**HGS Hepatocyte growth factor-regulated tyrosine kinase substrate, Equus caballus [ENSECAP00000009231]**

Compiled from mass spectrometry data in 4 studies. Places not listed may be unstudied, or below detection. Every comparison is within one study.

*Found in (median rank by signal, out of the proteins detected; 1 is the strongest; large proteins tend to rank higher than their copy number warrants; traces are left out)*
  superficial digital flexor tendon  no. 1100 of 4600 (1 study)
  myofibroblasts  no. 900 of 3200 (1 study)
  common digital extensor tendon  no. 1100 of 3800 (1 study)
  deep digital flexor tendon  no. 1200 of 3900 (1 study)
  right atrium  no. 1900 of 4800 (1 study)
  right ventricle  no. 2000 of 4600 (1 study)
  left ventricle  no. 2100 of 4500 (1 study)
  left atrium  no. 2200 of 4500 (1 study)
  articular cartilage  no. 1800 of 3000 (1 study)